== purE, N5-carboxyaminoimidazole ribonucleotide mutase in Akkermansia muciniphila [B2ULR5] ==

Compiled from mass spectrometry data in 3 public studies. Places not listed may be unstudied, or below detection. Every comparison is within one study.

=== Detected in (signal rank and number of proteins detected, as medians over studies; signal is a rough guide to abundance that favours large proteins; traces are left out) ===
cultured cells; no. 890 of 1400 (2 studies, 840 to 940)

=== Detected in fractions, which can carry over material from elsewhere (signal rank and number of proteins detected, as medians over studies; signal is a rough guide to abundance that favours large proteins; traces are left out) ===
cultured cells, EV-free supernatant; no. 270 of 1000 (1 study)

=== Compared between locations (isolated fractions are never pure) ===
secreted fractions of Akkermansia muciniphila culture medium; extracellular vesicles vs EV-free supernatant: 36× lower (n=3)